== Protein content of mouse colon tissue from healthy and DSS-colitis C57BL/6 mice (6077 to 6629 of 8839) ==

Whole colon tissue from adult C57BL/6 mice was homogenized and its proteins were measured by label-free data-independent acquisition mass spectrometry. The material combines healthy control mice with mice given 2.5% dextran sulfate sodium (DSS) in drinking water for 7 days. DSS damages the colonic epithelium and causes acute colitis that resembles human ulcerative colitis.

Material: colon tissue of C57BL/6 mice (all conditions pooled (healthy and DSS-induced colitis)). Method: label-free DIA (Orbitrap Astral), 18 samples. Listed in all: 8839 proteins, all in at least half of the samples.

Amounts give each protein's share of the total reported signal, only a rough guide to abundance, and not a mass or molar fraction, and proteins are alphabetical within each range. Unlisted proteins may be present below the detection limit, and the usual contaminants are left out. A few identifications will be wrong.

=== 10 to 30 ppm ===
gene,protein
Aasdhppt,L-aminoadipate-semialdehyde dehydrogenase-phosphopantetheinyl transferase
Abcd4,Lysosomal cobalamin transporter ABCD4
Abhd2,Monoacylglycerol lipase ABHD2
Acvr1,Activin receptor type-1
Adamdec1,ADAM DEC1
Afg2b,ATPase family gene 2 protein homolog B
Agfg2,Arf-GAP domain and FG repeat-containing protein 2
Alg12,"Dol-P-Man:Man(7)GlcNAc(2)-PP-Dol alpha-1,6-mannosyltransferase"
Alkbh3,Alpha-ketoglutarate-dependent dioxygenase alkB homolog 3
Alpl,"Alkaline phosphatase, tissue-nonspecific isozyme"
Anapc11,Anaphase-promoting complex subunit 11
Ano1,Anoctamin-1
Ap4e1,AP-4 complex subunit epsilon-1
Arih2,E3 ubiquitin-protein ligase ARIH2
Arvcf,Splicing regulator ARVCF
Atg12,Ubiquitin-like protein ATG12
Atp9b,Probable phospholipid-transporting ATPase IIB
B4gat1,"Beta-1,4-glucuronyltransferase 1"
Baiap2,BAR/IMD domain-containing adapter protein 2
Baz1a,Bromodomain adjacent to zinc finger domain protein 1A
Bcl2,Apoptosis regulator Bcl-2
Bco2,"Carotenoid-cleaving dioxygenase, mitochondrial"
Bloc1s4,Biogenesis of lysosome-related organelles complex 1 subunit 4
Bnip2,BCL2/adenovirus E1B 19 kDa protein-interacting protein 2
Bnip3l,BCL2/adenovirus E1B 19 kDa protein-interacting protein 3-like
Borcs5,BLOC-1-related complex subunit 5
Brap,BRCA1-associated protein
Brpf1,Peregrin
C1qtnf3,Complement C1q tumor necrosis factor-related protein 3
C2cd5,C2 domain-containing protein 5
C5ar1,C5a anaphylatoxin chemotactic receptor 1
Ccdc85c,Coiled-coil domain-containing protein 85C
Ccdc86,Coiled-coil domain-containing protein 86
Ccdc9b,Coiled-coil domain-containing protein 9B
Ccl21a,C-C motif chemokine 21a
Ccnh,Cyclin-H
Ccnl2,Cyclin-L2
Ccr1,C-C chemokine receptor type 1
Ceacam10,Cell adhesion molecule CEACAM10
Cebpz,CCAAT/enhancer-binding protein zeta
Cemip2,Cell surface hyaluronidase
Churc1,Protein Churchill
Cic,Protein capicua homolog
Cldn2,Claudin-2
Clps,Colipase
Cmc4,Cx9C motif-containing protein 4
Cmtm3,CKLF-like MARVEL transmembrane domain-containing protein 3
Colec12,Collectin-12
Crym,Ketimine reductase mu-crystallin
Ctc1,CST complex subunit CTC1
Ctdspl,CTD small phosphatase-like protein
Ctrb1,Chymotrypsinogen B
Ctsg,Cathepsin G
Cuedc1,CUE domain-containing protein 1
Cul7,Cullin-7
Cxxc1,CXXC-type zinc finger protein 1
Cyp27a1,"Sterol 26-hydroxylase, mitochondrial"
Dck,Deoxycytidine kinase
Dennd11,DENN domain-containing protein 11
Dicer1,Endoribonuclease Dicer
Dnajc17,DnaJ homolog subfamily C member 17
Dnajc25,DnaJ homolog subfamily C member 25
Dnajc30,"DnaJ homolog subfamily C member 30, mitochondrial"
Dnal4,Dynein axonemal light chain 4
Dnase2,Deoxyribonuclease-2-alpha
Dnmbp,Dynamin-binding protein
Dolk,Dolichol kinase
Dop1a,Protein DOP1A
Ehf,ETS homologous factor
Eng,Endoglin
Enpp5,Ectonucleotide pyrophosphatase/phosphodiesterase family member 5
Extl2,Exostosin-like 2
Fam210b,"Protein FAM210B, mitochondrial"
Fam76b,Protein FAM76B
Fbxo3,F-box only protein 3
Fbxw11,F-box/WD repeat-containing protein 11
Foxa1,Hepatocyte nuclear factor 3-alpha
Fstl1,Follistatin-related protein 1
Fxyd3,FXYD domain-containing ion transport regulator 3
Gamt,Guanidinoacetate N-methyltransferase
Gins2,DNA replication complex GINS protein PSF2
Gnb5,Guanine nucleotide-binding protein subunit beta-5
Golga1,Golgin subfamily A member 1
Gorab,RAB6-interacting golgin
Gpn1,GPN-loop GTPase 1
Gpr180,Integral membrane protein GPR180
Gramd2b,GRAM domain-containing protein 2B
Gsdmc3,Gasdermin-C3
Gsdme,Gasdermin-E
Gtpbp8,GTP-binding protein 8
Gulp1,PTB domain-containing engulfment adapter protein 1
Gzmb,"Granzyme B(G,H)"
Heatr6,HEAT repeat-containing protein 6
Hmox1,Heme oxygenase 1
Hsd17b7,3-keto-steroid reductase/17-beta-hydroxysteroid dehydrogenase 7
Ifit2,Interferon-induced protein with tetratricopeptide repeats 2
Ift25,Intraflagellar transport protein 25 homolog
Ift27,Intraflagellar transport protein 27 homolog
Igsf3,Immunoglobulin superfamily member 3
Il4r,Interleukin-4 receptor subunit alpha
Ints15,Integrator complex subunit 15
Ints6,Integrator complex subunit 6
Iqcb1,IQ calmodulin-binding motif-containing protein 1
Isg20l2,Interferon-stimulated 20 kDa exonuclease-like 2
Isoc2b,Isochorismatase domain-containing protein 2B
Itln1,Intelectin-1a
Jmy,Junction-mediating and -regulatory protein
Kalrn,Kalirin
Kank3,KN motif and ankyrin repeat domain-containing protein 3
Katna1,Katanin p60 ATPase-containing subunit A1
Kcnmb1,Calcium-activated potassium channel subunit beta-1
Kcnn4,Intermediate conductance calcium-activated potassium channel protein 4
Kcnq1,Potassium voltage-gated channel subfamily KQT member 1
Klf3,Krueppel-like factor 3
L3hypdh,Trans-L-3-hydroxyproline dehydratase
Llph,Protein LLP homolog
Loxl2,Lysyl oxidase homolog 2
Lrch4,Leucine-rich repeat and calponin homology domain-containing protein 4
Lrrc8e,Volume-regulated anion channel subunit LRRC8E
Maged1,Melanoma-associated antigen D1
Magi3,"Membrane-associated guanylate kinase, WW and PDZ domain-containing protein 3"
Mapk8,Mitogen-activated protein kinase 8
Mbnl3,Muscleblind-like protein 3
Med12,Mediator of RNA polymerase II transcription subunit 12
Med17,Mediator of RNA polymerase II transcription subunit 17
Med30,Mediator of RNA polymerase II transcription subunit 30
Mef2d,Myocyte-specific enhancer factor 2D
Mettl14,N(6)-adenosine-methyltransferase non-catalytic subunit METTL14
Mid1ip1,Mid1-interacting protein 1
Mon1b,Vacuolar fusion protein MON1 homolog B
Mrtfa,Myocardin-related transcription factor A
Msto1,Protein misato homolog 1
Mt3,Metallothionein-3
Ncf1,Neutrophil cytosol factor 1
Ncor1,Nuclear receptor corepressor 1
Nemp1,Nuclear envelope integral membrane protein 1
Nmnat3,Nicotinamide/nicotinic acid mononucleotide adenylyltransferase 3
Noc3l,Nucleolar complex protein 3 homolog
Nop14,Nucleolar protein 14
Nop53,Ribosome biogenesis protein NOP53
Nostrin,Nostrin
Ntan1,Protein N-terminal asparagine amidohydrolase
Oas2,2'-5'-oligoadenylate synthase 2
Osbpl1a,Oxysterol-binding protein-related protein 1
Osbpl3,Oxysterol-binding protein-related protein 3
Osbpl5,Oxysterol-binding protein-related protein 5
P4ha2,Prolyl 4-hydroxylase subunit alpha-2
Pacs2,Phosphofurin acidic cluster sorting protein 2
Padi4,Protein-arginine deiminase type-4
Pbld1,Phenazine biosynthesis-like domain-containing protein 1
Pcm1,Pericentriolar material 1 protein
Pdcd2,Programmed cell death protein 2
Pdf,"Peptide deformylase, mitochondrial"
Pdgfra,Platelet-derived growth factor receptor alpha
Pdgfrb,Platelet-derived growth factor receptor beta
Pex13,Peroxisomal membrane protein PEX13
Phykpl,5-phosphohydroxy-L-lysine phospho-lyase
Pkd2,Polycystin-2
Plcg1,"1-phosphatidylinositol 4,5-bisphosphate phosphodiesterase gamma-1"
Plekhf1,Pleckstrin homology domain-containing family F member 1
Pm20d1,N-fatty-acyl-amino acid synthase/hydrolase PM20D1
Pogz,Pogo transposable element with ZNF domain
Pptc7,Protein phosphatase PTC7 homolog
Prkdc,DNA-dependent protein kinase catalytic subunit
Prr15,Proline-rich protein 15
Prr15l,Proline-rich protein 15-like protein
Ptdss1,Phosphatidylserine synthase 1
Ptprm,Receptor-type tyrosine-protein phosphatase mu
Q8K039,Uncharacterized protein KIAA1143 homolog
Q9CYS6,Uncharacterized protein C2orf72 homolog
Rab11fip5,Rab11 family-interacting protein 5
Rab29,Ras-related protein Rab-7L1
Rab31,Ras-related protein Rab-31
Rae1,mRNA export factor
Ralgapa1,Ral GTPase-activating protein subunit alpha-1
Rangrf,Ran guanine nucleotide release factor
Rcbtb2,RCC1 and BTB domain-containing protein 2
Rchy1,RING finger and CHY zinc finger domain-containing protein 1
Reps1,RalBP1-associated Eps domain-containing protein 1
Rgs3,Regulator of G-protein signaling 3
Rnf2,E3 ubiquitin-protein ligase RING2
Rps6kb2,Ribosomal protein S6 kinase beta-2
Rtn1,Reticulon-1
Sash3,SAM and SH3 domain-containing protein 3
Scrn3,Secernin-3
Sdf2,Stromal cell-derived factor 2
Sdhaf2,"Succinate dehydrogenase assembly factor 2, mitochondrial"
Sema4a,Semaphorin-4A
Serpinb8,Serpin B8
Setd1a,Histone-lysine N-methyltransferase SETD1A
Sfr1,Swi5-dependent recombination DNA repair protein 1 homolog
Sike1,Suppressor of IKBKE 1
Slc18a3,Vesicular acetylcholine transporter
Slc30a6,Zinc transporter 6
Slc35b1,Solute carrier family 35 member B1
Slc35f6,Solute carrier family 35 member F6
Slc39a14,Metal cation symporter ZIP14
Snap47,Synaptosomal-associated protein 47
Snap91,Clathrin coat assembly protein AP180
Snupn,Snurportin-1
Stap2,Signal-transducing adaptor protein 2
Stard3,StAR-related lipid transfer protein 3
Stk17b,Serine/threonine-protein kinase 17B
Sumf2,Inactive C-alpha-formylglycine-generating enzyme 2
Taf7,Transcription initiation factor TFIID subunit 7
Taok2,Serine/threonine-protein kinase TAO2
Tbc1d24,TBC1 domain family member 24
Tcf7,Transcription factor 7
Terf2ip,Telomeric repeat-binding factor 2-interacting protein 1
Timm10b,Mitochondrial import inner membrane translocase subunit Tim10 B
Tm7sf2,Delta(14)-sterol reductase TM7SF2
Tmed8,Protein TMED8
Tmem135,Transmembrane protein 135
Tmem164,Transmembrane protein 164
Tmem179b,Transmembrane protein 179B
Tmem208,Transmembrane protein 208
Tmem38b,Trimeric intracellular cation channel type B
Tor1a,Torsin-1A
Tp53rkb,EKC/KEOPS complex subunit Tp53rkb
Tram2,Translocating chain-associated membrane protein 2
Tubgcp3,Gamma-tubulin complex component 3
Twnk,Twinkle mtDNA helicase
Unk,RING finger protein unkempt homolog
Urb1,Nucleolar pre-ribosomal-associated protein 1
Usf1,Upstream stimulatory factor 1
Utp14b,U3 small nucleolar RNA-associated protein 14 homolog B
Vangl1,Vang-like protein 1
Wdr41,WD repeat-containing protein 41
Wdr45b,WD repeat domain phosphoinositide-interacting protein 3
Wdr6,tRNA (34-2'-O)-methyltransferase regulator WDR6
Wdr74,WD repeat-containing protein 74
Wrnip1,ATPase WRNIP1
Ylpm1,YLP motif-containing protein 1
Ythdf2,YTH domain-containing family protein 2
Zbtb7b,Zinc finger and BTB domain-containing protein 7B

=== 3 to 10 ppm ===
gene name,protein
Abcc9,ATP-binding cassette sub-family C member 9
Abl1,Tyrosine-protein kinase ABL1
Actr6,Actin-related protein 6
Adap2,Arf-GAP with dual PH domain-containing protein 2
Adcy6,Adenylate cyclase type 6
Agxt2,"Alanine--glyoxylate aminotransferase 2, mitochondrial"
Aldh3b2,Aldehyde dehydrogenase family 3 member B2
Ammecr1,Nuclear protein AMMECR1
Ammecr1l,AMMECR1-like protein
Anapc16,Anaphase-promoting complex subunit 16
Ank1,Ankyrin-1
Ankh,Mineralization regulator ANKH
Ankrd22,Ankyrin repeat domain-containing protein 22
Ankrd52,Serine/threonine-protein phosphatase 6 regulatory ankyrin repeat subunit C
Antxr1,Anthrax toxin receptor 1
Aplp2,Amyloid beta precursor like protein 2
Apobec1,C->U-editing enzyme APOBEC-1
Arhgef18,Rho guanine nucleotide exchange factor 18
Arl5a,ADP-ribosylation factor-like protein 5A
Armcx3,Armadillo repeat-containing X-linked protein 3
Aspa,Aspartoacylase
Aspg,60 kDa lysophospholipase
Atp11b,Phospholipid-transporting ATPase IF
Atp11c,Phospholipid-transporting ATPase 11C
Atp13a3,Polyamine-transporting ATPase 13A3
Atp1b2,Sodium/potassium-transporting ATPase subunit beta-2
Axl,Tyrosine-protein kinase receptor UFO
B3gat3,Galactosylgalactosylxylosylprotein 3-beta-glucuronosyltransferase 3
B3gnt6,"Acetylgalactosaminyl-O-glycosyl-glycoprotein beta-1,3-N-acetylglucosaminyltransferase"
Bcl9,B-cell CLL/lymphoma 9 protein
Best2,Bestrophin-2
Bod1l,Biorientation of chromosomes in cell division protein 1-like 1
Bpifb9a,Vomeromodulin
Bscl2,Seipin
Btnl1,Butyrophilin-like protein 1
C1qtnf5,Complement C1q tumor necrosis factor-related protein 5
Calcrl,Calcitonin gene-related peptide type 1 receptor
Capn7,Calpain-7
Casz1,Zinc finger protein castor homolog 1
Ccdc127,Coiled-coil domain-containing protein 127
Ccdc137,Coiled-coil domain-containing protein 137
Ccdc167,Coiled-coil domain-containing protein 167
Cd248,Endosialin
Cd79a,B-cell antigen receptor complex-associated protein alpha chain
Cda,Cytidine deaminase
Cdc42bpa,Serine/threonine-protein kinase MRCK alpha
Cdca8,Borealin
Cdh5,Cadherin-5
Cdk18,Cyclin-dependent kinase 18
Cela3b,Chymotrypsin-like elastase family member 3B
Cep170,Centrosomal protein of 170 kDa
Cep350,Centrosome-associated protein 350
Cftr,Cystic fibrosis transmembrane conductance regulator
Chac2,Putative glutathione-specific gamma-glutamylcyclotransferase 2
Chchd1,Small ribosomal subunit protein mS37
Chd1,Chromodomain-helicase-DNA-binding protein 1
Chd8,Chromodomain-helicase-DNA-binding protein 8
Clcn5,H(+)/Cl(-) exchange transporter 5
Cldn8,Claudin-8
Clec2h,C-type lectin domain family 2 member H
Clk3,Dual specificity protein kinase CLK3
Cmip,C-Maf-inducing protein
Cnot8,CCR4-NOT transcription complex subunit 8
Cox11,"Cytochrome c oxidase assembly protein COX11, mitochondrial"
Csf1r,Macrophage colony-stimulating factor 1 receptor
Ctif,CBP80/20-dependent translation initiation factor
Ctnnal1,Alpha-catulin
Cyp2j6,Cytochrome P450 2J6
Cyp4b1,Cytochrome P450 4B1
Cyp4f3,Cytochrome P450 4F3
Cys1,Cystin-1
Dbh,Dopamine beta-hydroxylase
Dlg4,Disks large homolog 4
Dmxl1,DmX-like protein 1
Dnajc21,DnaJ homolog subfamily C member 21
Dph7,Diphthine methyltransferase
Dpp10,Inactive dipeptidyl peptidase 10
Edem2,ER degradation-enhancing alpha-mannosidase-like protein 2
Eef1akmt4,EEF1A lysine methyltransferase 4
Ehmt2,Histone-lysine N-methyltransferase EHMT2
Elp5,Elongator complex protein 5
Epb41l4b,Band 4.1-like protein 4B
Ercc5,DNA excision repair protein ERCC-5
Ereg,Proepiregulin
Esam,Endothelial cell-selective adhesion molecule
Fam83g,Protein FAM83G
Fat4,Protocadherin Fat 4
Fdx2,"Ferredoxin-2, mitochondrial"
Fgfr1op2,FGFR1 oncogene partner 2 homolog
Fhit,Bis(5'-adenosyl)-triphosphatase
Fnbp4,Formin-binding protein 4
Fsd1l,FSD1-like protein
Gabpb1,GA-binding protein subunit beta-1
Gan,Gigaxonin
Gemin2,Gem-associated protein 2
Gins3,DNA replication complex GINS protein PSF3
Gjb1,Gap junction beta-1 protein
Glmn,Glomulin
Gmip,GEM-interacting protein
Gna12,Guanine nucleotide-binding protein subunit alpha-12
Gnl3l,Guanine nucleotide-binding protein-like 3-like protein
Gpatch8,G patch domain-containing protein 8
Gpsm3,G-protein-signaling modulator 3
Gramd4,GRAM domain-containing protein 4
Gskip,GSK3B-interacting protein
Gtf2h3,General transcription factor IIH subunit 3
H2ac20/Hist2h2aa1,Histone H2A type 2-C
Hebp2,Heme-binding protein 2
Hlcs,Biotin--protein ligase
Hmgcr,3-hydroxy-3-methylglutaryl-coenzyme A reductase
Hoxa13,Homeobox protein Hox-A13
Hpd,4-hydroxyphenylpyruvate dioxygenase
Ifrd2,Interferon-related developmental regulator 2
Igsf8,Immunoglobulin superfamily member 8
Ikbkg,NF-kappa-B essential modulator
Ikzf1,DNA-binding protein Ikaros
Il13ra1,Interleukin-13 receptor subunit alpha-1
Inava,Innate immunity activator protein
Ints12,Integrator complex subunit 12
Irak3,Interleukin-1 receptor-associated kinase 3
Iyd,Iodotyrosine deiodinase 1
Kdm5c,Lysine-specific demethylase 5C
Kifc1,Kinesin-like protein KIFC1
Klhdc7a,Kelch domain-containing protein 7A
Leng9,Leukocyte receptor cluster member 9
Liph,Lipase member H
Lnx1,E3 ubiquitin-protein ligase LNX
Lpin2,Phosphatidate phosphatase LPIN2
Lrrc8d,Volume-regulated anion channel subunit LRRC8D
Ly9,T-lymphocyte surface antigen Ly-9
Mad2l1bp,MAD2L1-binding protein
Map3k4,Mitogen-activated protein kinase kinase kinase 4
Map3k7,Mitogen-activated protein kinase kinase kinase 7
Map4k3,Mitogen-activated protein kinase kinase kinase kinase 3
Mapk9,Mitogen-activated protein kinase 9
Mapkapk3,MAP kinase-activated protein kinase 3
Marveld2,MARVEL domain-containing protein 2
Mau2,MAU2 chromatid cohesion factor homolog
Mbd1,Methyl-CpG-binding domain protein 1
Mbl1,Mannose-binding protein A
Mcm3ap,Germinal-center associated nuclear protein
Mcpt1,Mast cell protease 1
Mctp2,Multiple C2 and transmembrane domain-containing protein 2
Med18,Mediator of RNA polymerase II transcription subunit 18
Med19,Mediator of RNA polymerase II transcription subunit 19
Med24,Mediator of RNA polymerase II transcription subunit 24
Med25,Mediator of RNA polymerase II transcription subunit 25
Med27,Mediator of RNA polymerase II transcription subunit 27
Med28,Mediator of RNA polymerase II transcription subunit 28
Med4,Mediator of RNA polymerase II transcription subunit 4
Med8,Mediator of RNA polymerase II transcription subunit 8
Mep1b,Meprin A subunit beta
Met,Hepatocyte growth factor receptor
Micall1,MICAL-like protein 1
Mid1,E3 ubiquitin-protein ligase Midline-1
Mief1,Mitochondrial dynamics protein MID51
Mindy3,Ubiquitin carboxyl-terminal hydrolase MINDY-3
Mitd1,MIT domain-containing protein 1
Mmgt1,ER membrane protein complex subunit 5
Mocs1,Molybdenum cofactor biosynthesis protein 1
Mphosph6,M-phase phosphoprotein 6
Mpp2,MAGUK p55 subfamily member 2
Mrm3,"rRNA methyltransferase 3, mitochondrial"
Mrs2,"Magnesium transporter MRS2 homolog, mitochondrial"
Msrb1,Methionine-R-sulfoxide reductase B1
Mthfd2,"Bifunctional methylenetetrahydrofolate dehydrogenase/cyclohydrolase, mitochondrial"
Mtmr10,Myotubularin-related protein 10
Mup20,Major urinary protein 20
Mx1,Interferon-induced GTP-binding protein Mx1
Nab2,NGFI-A-binding protein 2
Nagpa,N-acetylglucosamine-1-phosphodiester alpha-N-acetylglucosaminidase
Nat14,Probable N-acetyltransferase 14
Natd1,Protein NATD1
Nckipsd,NCK-interacting protein with SH3 domain
Ndufaf6,"NADH dehydrogenase (ubiquinone) complex I, assembly factor 6"
Nectin1,Nectin-1
Nfatc2,"Nuclear factor of activated T-cells, cytoplasmic 2"
Nfx1,Transcriptional repressor NF-X1
Nkap,NF-kappa-B-activating protein
Nme4,"Nucleoside diphosphate kinase, mitochondrial"
Nod1,Nucleotide-binding oligomerization domain-containing protein 1
Nol8,Nucleolar protein 8
Noxo1,NADPH oxidase organizer 1
Npr2,Atrial natriuretic peptide receptor 2
Nsrp1,Nuclear speckle splicing regulatory protein 1
Ophn1,Oligophrenin-1
Ostm1,Osteopetrosis-associated transmembrane protein 1
P04940,Ig kappa chain V-VI region NQ2-17.4.1
P23607,Zinc finger autosomal protein
P33monox,Putative monooxygenase p33MONOX
Pan3,PAN2-PAN3 deadenylation complex subunit Pan3
Patl1,Protein PAT1 homolog 1
Paxbp1,PAX3- and PAX7-binding protein 1
Pdzk1ip1,PDZK1-interacting protein 1
Pex6,Peroxisomal ATPase PEX6
Pgap4,GPI-N-acetylgalactosamine transferase PGAP4
Phaf1,Phagosome assembly factor 1
Phf11,PHD finger protein 11
Phf8,Histone lysine demethylase PHF8
Pigb,"GPI alpha-1,2-mannosyltransferase 3"
Pigx,"GPI alpha-1,4-mannosyltransferase I, stabilizing subunit"
Plk1,Serine/threonine-protein kinase PLK1
Pnpla2,Patatin-like phospholipase domain-containing protein 2
Pnpla8,Calcium-independent phospholipase A2-gamma
Pola2,DNA polymerase alpha subunit B
Polr1d,DNA-directed RNA polymerases I and III subunit RPAC2
Polr1f,DNA-directed RNA polymerase I subunit RPA43
Pon1,Serum paraoxonase/arylesterase 1
Pop7,Ribonuclease P protein subunit p20
Ppp1r13b,Apoptosis-stimulating of p53 protein 1
Ppp2r5b,Serine/threonine-protein phosphatase 2A 56 kDa regulatory subunit beta isoform
Prg3,Proteoglycan 3
Prkcz,Protein kinase C zeta type
Ptprh,Receptor-type tyrosine-protein phosphatase H
Pusl1,tRNA pseudouridine synthase-like 1
Q3TQI7,Splicing factor C9orf78 homolog
Q5EBG8,Uncharacterized protein C1orf50 homolog
Q8C5K5,Uncharacterized protein CXorf38 homolog
Q91WE4,UPF0729 protein C18orf32 homolog
Q91Z58,Uncharacterized protein C6orf132 homolog
Rabepk,Rab9 effector protein with kelch motifs
Rai14,Ankycorbin
Ranbp10,Ran-binding protein 10
Rapgef3,Rap guanine nucleotide exchange factor 3
Rasgrp2,RAS guanyl-releasing protein 2
Rbm33,RNA-binding protein 33
Rbms2,"RNA-binding motif, single-stranded-interacting protein 2"
Rbsn,Rabenosyn-5
Reg3g,Regenerating islet-derived protein 3-gamma
Relb,Transcription factor RelB
Retnlg,Resistin-like gamma
Retreg1,Reticulophagy regulator 1
Retreg2,Reticulophagy regulator 2
Rgs19,Regulator of G-protein signaling 19
Rhbdf2,Inactive rhomboid protein 2
Ripor1,Rho family-interacting cell polarization regulator 1
Rnd3,Rho-related GTP-binding protein RhoE
Rnf123,E3 ubiquitin-protein ligase RNF123
Rogdi,Protein rogdi homolog
Rprd1a,Regulation of nuclear pre-mRNA domain-containing protein 1A
Rrp1b,Ribosomal RNA processing protein 1 homolog B
Rsrc2,Arginine/serine-rich coiled-coil protein 2
Rufy2,RUN and FYVE domain-containing protein 2
Saysd1,SAYSvFN domain-containing protein 1
Scml4,Sex comb on midleg-like protein 4
Sdhaf4,"Succinate dehydrogenase assembly factor 4, mitochondrial"
Sec22a,Vesicle-trafficking protein SEC22a
Selenoi,Ethanolaminephosphotransferase 1
Setd1b,Histone-lysine N-methyltransferase SETD1B
Sfrp1,Secreted frizzled-related protein 1
Sh3gl2,Endophilin-A1
Sh3rf1,E3 ubiquitin-protein ligase SH3RF1
Shfl,Shiftless antiviral inhibitor of ribosomal frameshifting protein homolog
Sirt4,"NAD-dependent protein lipoamidase sirtuin-4, mitochondrial"
Slc25a36,Solute carrier family 25 member 36
Slc25a45,Solute carrier family 25 member 45
Slc39a1,Zinc transporter ZIP1
Smg1,Serine/threonine-protein kinase SMG1
Smg5,Nonsense-mediated mRNA decay factor SMG5
Smg8,Nonsense-mediated mRNA decay factor SMG8
Smg9,Nonsense-mediated mRNA decay factor SMG9
Smurf2,E3 ubiquitin-protein ligase SMURF2
Snx11,Sorting nexin-11
Snx14,Sorting nexin-14
Spats2,Spermatogenesis-associated serine-rich protein 2
Speg,Striated muscle-specific serine/threonine-protein kinase
Spen,Msx2-interacting protein
Srpk2,SRSF protein kinase 2
Stambpl1,AMSH-like protease
Steep1,STING ER exit protein
Stx3,Syntaxin-3
Sugp1,SURP and G-patch domain-containing protein 1
Sumf1,Formylglycine-generating enzyme
Sytl4,Synaptotagmin-like protein 4
Tanc1,Protein TANC1
Tbc1d10a,TBC1 domain family member 10A
Tbc1d4,TBC1 domain family member 4
Tbrg1,Transforming growth factor beta regulator 1
Tent4b,Terminal nucleotidyltransferase 4B
Them4,Acyl-coenzyme A thioesterase THEM4
Timp3,Metalloproteinase inhibitor 3
Tle3,Transducin-like enhancer protein 3
Tlk2,Serine/threonine-protein kinase tousled-like 2
Tm2d2,TM2 domain-containing protein 2
Tmcc3,Transmembrane and coiled-coil domain protein 3
Tmem143,Transmembrane protein 143
Tmem222,Transmembrane protein 222
Tmem245,Transmembrane protein 245
Tmem260,Protein O-mannosyl-transferase TMEM260
Tmem47,Transmembrane protein 47
Tnk1,Non-receptor tyrosine-protein kinase TNK1
Tnk2,Activated CDC42 kinase 1
Tpbg,Trophoblast glycoprotein
Tprn,Taperin
Trak1,Trafficking kinesin-binding protein 1
Trim3,Tripartite motif-containing protein 3
Tspan4,Tetraspanin-4
Tspan6,Tetraspanin-6
Tubal3,Tubulin alpha chain-like 3
Ubap1,Ubiquitin-associated protein 1
Ube3b,Ubiquitin-protein ligase E3B
Ubtd2,Ubiquitin domain-containing protein 2
Urgcp,Up-regulator of cell proliferation
Utp11,Probable U3 small nucleolar RNA-associated protein 11
Utp23,rRNA-processing protein UTP23 homolog
Vamp4,Vesicle-associated membrane protein 4
Vdr,Vitamin D3 receptor
Vmac,Vimentin-type intermediate filament-associated coiled-coil protein
Vps72,Vacuolar protein sorting-associated protein 72 homolog
Wdfy4,WD repeat- and FYVE domain-containing protein 4
Wdr45,WD repeat domain phosphoinositide-interacting protein 4
Wdsub1,"WD repeat, SAM and U-box domain-containing protein 1"
Wdtc1,WD and tetratricopeptide repeats protein 1
Wfdc2,WAP four-disulfide core domain protein 2
Xpo6,Exportin-6
Xylb,Xylulose kinase
Zmynd11,Zinc finger MYND domain-containing protein 11
Znf800,Zinc finger protein 800